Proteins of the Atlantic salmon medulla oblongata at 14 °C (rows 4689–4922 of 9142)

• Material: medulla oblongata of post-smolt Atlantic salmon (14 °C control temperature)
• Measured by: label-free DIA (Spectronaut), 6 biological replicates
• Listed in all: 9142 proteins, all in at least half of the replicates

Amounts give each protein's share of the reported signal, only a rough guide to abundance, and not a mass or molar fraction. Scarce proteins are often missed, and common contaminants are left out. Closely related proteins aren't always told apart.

LOC106560773 (Sorting nexin-1-like isoform X1): 12 ppm; LOC106567139 (Ceramide-1-phosphate transfer protein-like): 12 ppm; LOC106581254 (Neurofibromin-like isoform X1): 12 ppm; CHCH7 (Coiled-coil-helix-coiled-coil-helix domain-containing protein 7): 12 ppm; LOC106568504 (Cell cycle and apoptosis regulator protein 2-like): 12 ppm; LOC106573823 (Caytaxin-like isoform X1): 12 ppm; LOC106613613 (Lipid phosphate phosphatase-related protein type 3-like): 12 ppm; sema4d (Semaphorin-4D isoform X1): 12 ppm; LOC106603506 (Nesprin-1-like isoform X1): 12 ppm; smdt1 (Essential MCU regulator, mitochondrial): 12 ppm; HNMT (Histamine N-methyltransferase): 12 ppm; prpf39 (Pre-mRNA-processing factor 39 isoform X1): 12 ppm; slc30a5 (Zinc transporter): 12 ppm; wdr54 (WD repeat-containing protein 54): 12 ppm; LOC106579843 (NFU1 iron-sulfur cluster scaffold homolog, mitochondrial): 12 ppm; LOC106572387 (Rap1 GTPase-activating protein 1-like isoform X1): 12 ppm.
LOC106571286 (Cannabinoid receptor): 12 ppm; LOC106574251 (Cytochrome P450 20A1-like): 12 ppm; LOC106569771 (Lamin-A-like): 12 ppm; ctsw (Cathepsin W isoform X2): 12 ppm; DSCR3 (Down syndrome critical region protein 3): 12 ppm; LOC106574114 (Protein XRP2): 12 ppm; LOC106609962 (Plasma protease C1 inhibitor-like): 12 ppm; scarb2 (Lysosome membrane protein 2): 12 ppm; DOPD (D-dopachrome decarboxylase): 12 ppm; LOC106585454 (Protein SET-like): 12 ppm; LOC106604770 (Tubulin--tyrosine ligase-like isoform X1): 12 ppm; LOC106582178 (Islet cell autoantigen 1-like): 12 ppm; LOC106577896 (AP-1 complex subunit sigma-1A-like isoform X1): 12 ppm; MTMR6 (phosphatidylinositol-3-phosphatase): 12 ppm; LOC106602222 (UPF0687 protein C20orf27 homolog): 12 ppm; LOC106570084 (DnaJ homolog subfamily C member 8-like): 12 ppm.
LOC106601418 (Butyrophilin subfamily 1 member A1-like isoform X1): 12 ppm; LOC106609339 (Zinc finger CCCH domain-containing protein 7B-like): 12 ppm; sdk2 (Protein sidekick-2 isoform X1): 12 ppm; LOC106563684 (Ras-related protein Rab-39B-like): 12 ppm; LOC106578150 (Acidic leucine-rich nuclear phosphoprotein 32 family member): 12 ppm; SODE (Superoxide dismutase): 12 ppm, found in 5 of 6; LOC106577270 (Prostaglandin reductase 1): 12 ppm; SDF2L (Stromal cell-derived factor 2-like protein 1): 12 ppm; gmpr (GMP reductase): 12 ppm; LOC106613896 (FAS-associated factor 1-like isoform X1): 12 ppm; LOC106580173 (RING-type E3 ubiquitin transferase): 12 ppm; CACB2 (Voltage-dependent L-type calcium channel subunit beta-2): 12 ppm; dolpp1 (Dolichyldiphosphatase): 12 ppm; LOC106579644 (Serine/threonine-protein phosphatase 4 regulatory subunit 1-like isoform X1): 12 ppm; LOC106576572 (Voltage-dependent calcium channel subunit alpha-2/delta-1-like): 12 ppm; PSD7 (26S proteasome non-ATPase regulatory subunit 7): 12 ppm.
LOC106612640 (Ribosomal protein S6 kinase): 12 ppm; kctd4 (BTB/POZ domain-containing protein KCTD4): 12 ppm; LOC106569506 (Golgi reassembly-stacking protein 2-like isoform X1): 12 ppm; LOC106572173 (Serine/threonine-protein kinase 38-like isoform X1): 12 ppm; LOC106577857 (RNA-binding protein 4-like isoform X1): 12 ppm; LOC100526765 (vascular cell adhesion protein 1): 12 ppm; LOC106560900 (Beta-2-syntrophin-like): 12 ppm; LOC106608594 (Branchpoint-bridging protein): 12 ppm; LOC106562358 (Heterogeneous nuclear ribonucleoprotein D-like): 12 ppm; LOC106613245 (neuroserpin-like): 12 ppm; ift74 (Intraflagellar transport protein 74 homolog isoform X1): 12 ppm; LOC106588454 (Adaptin ear-binding coat-associated protein 1-like): 12 ppm; LOC106581305 (Solute carrier family 25 member 36-A-like): 12 ppm; LOC106605422 (Protein TBRG4-like): 12 ppm; HEM6 (coproporphyrinogen oxidase): 12 ppm; slc25a13 (Calcium-binding mitochondrial carrier protein Aralar2 isoform X1): 12 ppm.
LOC106571483 (28S ribosomal protein S18a, mitochondrial-like): 12 ppm; LAP2 (Lamina-associated polypeptide 2 isoform beta): 12 ppm; LOC106582020 (Abscission/NoCut checkpoint regulator-like isoform X1): 12 ppm; ppip5k2 (Inositol hexakisphosphate and diphosphoinositol-pentakisphosphate kinase): 12 ppm; LOC106599297 (Exocyst complex component 3-like): 12 ppm, found in 3 of 6; focad (Focadhesin isoform X1): 12 ppm; arl15 (ADP-ribosylation factor-like protein 15 isoform X1): 12 ppm; LOC106600503 (Protein kinase C): 12 ppm; LOC106577771 (Neuroligin-2-like): 12 ppm; LOC106612566 (Mitochondrial fission factor): 12 ppm; hdhd2 (Haloacid dehalogenase-like hydrolase domain-containing protein 2 isoform X1): 12 ppm; LOC106588611 (Nuclear migration protein nudC): 12 ppm; LOC106600722 (Serine/threonine-protein phosphatase): 12 ppm; LOC106580180 (Transmembrane emp24 domain-containing protein 7-like): 12 ppm; tpd52l1 (Tumor protein D53 isoform X1): 12 ppm; bcas3 (Breast carcinoma-amplified sequence 3 isoform X1): 12 ppm.
LOC106592315 (Caskin-1-like): 12 ppm; LOC106586794 (RNA helicase): 12 ppm; rmdn3 (Regulator of microtubule dynamics protein 3): 12 ppm; eno4 (Enolase 4): 12 ppm; LOC106606313 (Myosin-11-like): 12 ppm; LOC106579853 (Bridging integrator 3-like): 12 ppm; LOC106562153 (Amyloid beta A4 precursor protein-binding family A member 2-like isoform X1): 12 ppm; NEUM (Neuromodulin): 12 ppm; LOC106571617 (FGFR1 oncogene partner-like isoform X1): 12 ppm; LOC106571626 (Disks large-associated protein 2-like isoform X1): 12 ppm; i2c3 (Protein argonaute-3): 12 ppm; LOC106572464 (Retinoschisin-like isoform X1): 12 ppm, found in 5 of 6; LOC106567855 (Rho-related GTP-binding protein RhoG-like): 12 ppm; NR2CA (Nuclear receptor 2C2-associated protein): 12 ppm; LOC106579454 (Transferrin receptor protein 1-like isoform X1): 12 ppm; TPC6B (Trafficking protein particle complex subunit 6B): 12 ppm.
mrps27 (28S ribosomal protein S27, mitochondrial): 12 ppm; ubxn4 (UBX domain-containing protein 4 isoform X1): 12 ppm; LOC106566799 (propionate--CoA ligase): 12 ppm; LOC106606025 (Maestro heat-like repeat-containing protein family member 1): 12 ppm; LOC106584719 (Eukaryotic translation initiation factor 3 subunit J): 12 ppm; T126A (Transmembrane protein 126A): 12 ppm; LOC106582762 (Uncharacterized protein isoform X1): 12 ppm; LOC106580781 (Polymerase delta-interacting protein 2-like isoform X1): 12 ppm; LOC106611843 (Protocadherin alpha-C2-like): 12 ppm; LOC106612325 (DNA helicase): 12 ppm; LOC106582233 (Serine/arginine repetitive matrix protein 1-like): 12 ppm; LOC106572839 (Pyridoxal phosphate homeostasis protein): 12 ppm; nrp2 (Neuropilin): 12 ppm; LOC106572237 (receptor protein-tyrosine kinase): 12 ppm; pkp4 (Plakophilin-4 isoform X7): 12 ppm; LOC106573989 (Kinesin-like protein KIF1A): 12 ppm.
LOC106583497 (ADP-ribosylation factor-like protein 8A): 12 ppm; NTF2 (Nuclear transport factor 2): 12 ppm; LOC106587908 (ADP-ribosylation factor GTPase-activating protein 2-like): 12 ppm; LOC100380641 (HECT-type E3 ubiquitin transferase): 12 ppm; LOC106578866 (Forkhead box protein K2-like): 12 ppm; LOC106603512 (Mitochondrial import inner membrane translocase subunit TIM22): 12 ppm; LOC106560839 (Breast cancer anti-estrogen resistance protein 1-like isoform X1): 12 ppm; LOC106577552 (Macrophage-capping protein-like isoform X1): 12 ppm; LOC106608952 (Mannose-P-dolichol utilization defect 1 protein homolog): 12 ppm; LOC106586590 (Regulating synaptic membrane exocytosis protein 1-like isoform X1): 12 ppm; LOC106583082 (Adenosylhomocysteinase): 12 ppm; LOC106596916 (Rab-3A-interacting protein-like): 12 ppm; LOC106602977 (Dipeptidyl peptidase 3): 12 ppm; LOC106580017 (Mitochondrial-processing peptidase subunit alpha-like): 12 ppm; LOC106581494 (Signal recognition particle receptor subunit beta): 12 ppm; LOC106604547 (BTB/POZ domain-containing protein KCTD8-like): 12 ppm.
LOC106612492 (Tetratricopeptide repeat protein 9B-like): 12 ppm; LOC106570265 (Ras-related protein Rab-39B-like): 12 ppm; pelo (Protein pelota homolog): 12 ppm; DUS23 (Dual specificity protein phosphatase 23): 12 ppm; LOC106609959 (peptidylprolyl isomerase): 12 ppm; chmp7 (Charged multivesicular body protein 7): 12 ppm; LOC106564425 (GTP-binding protein 1-like): 12 ppm; ankrd29 (Ankyrin repeat domain 29): 12 ppm; LOC106613124 (WD repeat and FYVE domain-containing protein 1-like): 12 ppm; LOC106563484 (Guanine nucleotide-binding protein subunit gamma): 12 ppm; LOC106573817 (UV excision repair protein RAD23): 12 ppm; LOC106593633 (Dynactin subunit 1-like): 12 ppm; LOC106602919 (Putative monooxygenase p33MONOX): 12 ppm; c1qtnf4 (Complement C1q tumor necrosis factor-related protein 4 isoform X1): 12 ppm; LOC106599479 (Disco-interacting protein 2 homolog C isoform X1): 12 ppm; LOC106565894 (receptor protein-tyrosine kinase): 12 ppm.
MOSC1 (MOSC domain-containing protein 1, mitochondrial): 12 ppm; LOC106589570 (TOM1-like protein 2 isoform X1): 12 ppm; plcg1 (1-phosphatidylinositol 4,5-bisphosphate phosphodiesterase gamma): 12 ppm; LOC106590560 (Protein disulfide-isomerase A4): 12 ppm; usp11 (ubiquitinyl hydrolase 1): 12 ppm; LOC106565726 (Band 4.1-like protein 1 isoform X1): 12 ppm; LOC106586162 (Formin-like protein 2 isoform X1): 12 ppm; LOC106611719 (Ensconsin-like isoform X1): 12 ppm; clcb (Clathrin light chain): 12 ppm; LOC106577932 (Cerebellin-1-like): 12 ppm; LOC106562830 (SWI/SNF-related matrix-associated actin-dependent regulator of chromatin subfamily B member 1): 12 ppm; LOC106612957 (Beta-galactosidase): 12 ppm; LOC106579262 (Angiotensin-converting enzyme): 12 ppm; dffa (DNAation factor subunit alpha isoform X1): 12 ppm; LOC106607122 (Polymerase delta-interacting protein 3-like): 12 ppm; LOC106602595 (Bifunctional UDP-N-acetylglucosamine 2-epimerase/N-acetylmannosamine kinase-like isoform X1): 12 ppm.
yars2 (Tyrosine--tRNA ligase): 12 ppm; LOC106607159 (Cold shock domain-containing protein C2-like): 12 ppm; VP26A (Vacuolar protein sorting-associated protein 26A): 12 ppm; RET1 (Proto-oncogene tyrosine-protein kinase receptor Ret): 12 ppm; tina1 (Gamma-glutamylaminecyclotransferase): 12 ppm; LOC106607578 (Tau-tubulin kinase 2-like isoform X1): 12 ppm; LOC106612570 (A-kinase anchor protein SPHKAP-like isoform X1): 12 ppm; LOC106604853 (Carnosine synthase 1-like isoform X1): 12 ppm; OM34 (Mitochondrial import receptor subunit TOM34): 12 ppm; LOC106603664 (Dystrobrevin): 12 ppm; LOC106571168 (Reticulon-4-interacting protein 1 homolog, mitochondrial-like): 12 ppm; LOC106581032 (NAD(+) hydrolase SARM1): 12 ppm; LOC106578995 (MMS19 nucleotide excision repair protein): 12 ppm; LOC106565161 (Inter-alpha-trypsin inhibitor heavy chain H3-like isoform X1): 11 ppm; LOC106604527 (Glutamate receptor): 11 ppm; LOC106581902 (ATP synthase-coupling factor 6, mitochondrial): 11 ppm, found in 5 of 6.
LOC106571585 (non-specific serine/threonine protein kinase): 11 ppm; LOC106576312 (Protein phosphatase 1 regulatory subunit 12A-like isoform X1): 11 ppm; LOC106561357 (Probable fructose-2,6-bisphosphatase TIGAR A isoform X1): 11 ppm; LOC106585088 (Serine/threonine-protein phosphatase PGAM5, mitochondrial-like isoform X1): 11 ppm; LOC106576073 (Dedicator of cytokinesis protein 4-like isoform X1): 11 ppm; LOC106610941 (Protein C9orf72-like isoform X1): 11 ppm; LOC106591988 (Kinesin-associated protein 3-like isoform X1): 11 ppm; LOC106579407 (Uncharacterized protein si:ch211-180a12.2 isoform X1): 11 ppm; LOC106603515 (A-kinase anchor protein 10, mitochondrial-like): 11 ppm; LOC100194632 (Endothelial differentiation-related factor 1-1): 11 ppm; LOC106583081 (Striatin-interacting protein 1 homolog isoform X1): 11 ppm; LOC106568842 (Neuropilin-1a-like): 11 ppm; lcp1 (Plastin-2): 11 ppm; LOC106587708 (COP9 signalosome complex subunit 2-like isoform X1): 11 ppm; LOC106568351 (Protein prune homolog 2-like isoform X1): 11 ppm; ablim2 (Actin-binding LIM protein 2 isoform X1): 11 ppm.
LOC106586440 (GDP-fucose protein O-fucosyltransferase 2): 11 ppm; rpl34 (60S ribosomal protein L34): 11 ppm; LOC106580621 (UPF0600 protein C5orf51 homolog): 11 ppm; tm7sf2 (Delta(14)-sterol reductase): 11 ppm; RIR1 (Ribonucleoside-diphosphate reductase): 11 ppm; LOC106565194 (Neuroendocrine convertase 1): 11 ppm; LOC106587189 (BolA-like protein 3): 11 ppm; LOC106571713 (Uridine diphosphate glucose pyrophosphatase-like): 11 ppm; sptlc1 (Serine palmitoyltransferase 1 isoform X1): 11 ppm; LOC106582184 (Thrombospondin type-1 domain-containing protein 7A-like isoform X1): 11 ppm, found in 5 of 6; LOC106577549 (Sex hormone-binding globulin-like): 11 ppm; LOC106590252 (2,3-dehydroadipyl-CoA hydratase-like isoform X1): 11 ppm; LOC106566824 (Protein-L-isoaspartate O-methyltransferase domain-containing protein 2-like isoform X1): 11 ppm; ERG19 (Diphosphomevalonate decarboxylase): 11 ppm; LOC106597522 (Interferon-induced guanylate-binding protein 1-like): 11 ppm; rftn2 (Raftlin-2): 11 ppm.
nedd4l (HECT-type E3 ubiquitin transferase): 11 ppm; RM24 (Probable 39S ribosomal protein L24, mitochondrial): 11 ppm; LOC106607816 (Clusterin): 11 ppm; CNN2 (Calponin): 11 ppm; lypa2 (palmitoyl-protein hydrolase): 11 ppm; LOC106603454 (Cell surface glycoprotein MUC18-like isoform X1): 11 ppm; SFXN4 (Sideroflexin-4): 11 ppm; T10 (Ser/Thr-rich protein T10 in DGCR region): 11 ppm; LOC106567001 (Sodium channel protein): 11 ppm; LOC106573421 (Serine/threonine-protein phosphatase 6 regulatory subunit 2-like isoform X1): 11 ppm; LOC106585689 (Guanine nucleotide-binding protein G(Q) subunit alpha): 11 ppm; F108B (Abhydrolase domain-containing protein FAM108B1): 11 ppm; mix23 (Protein MIX23): 11 ppm; LOC106607427 (Procollagen galactosyltransferase 1-like): 11 ppm; cbx1 (Chromobox protein homolog 1 isoform X1): 11 ppm; LOC106608942 (Histidine N-acetyltransferase-like): 11 ppm.
LOC106562232 (Mucin-2-like isoform X1): 11 ppm; LOC106575956 (C-type natriuretic peptide 1-like): 11 ppm, found in 5 of 6; LOC106564608 (Centrosomal protein of 170 kDa-like): 11 ppm; LOC106563705 (Sodium/hydrogen exchanger): 11 ppm; LOC106568136 (Serine/threonine-protein phosphatase): 11 ppm; LOC106591350 (Lysophosphatidylcholine acyltransferase 1-like): 11 ppm; LOC106563845 (dolichyl-phosphate beta-glucosyltransferase): 11 ppm; LOC106561645 (Dynamin-1-like protein isoform X1): 11 ppm; LOC106597282 (Leucine-rich repeat-containing protein 16A-like): 11 ppm; LOC106604924 (Lysine-specific demethylase): 11 ppm.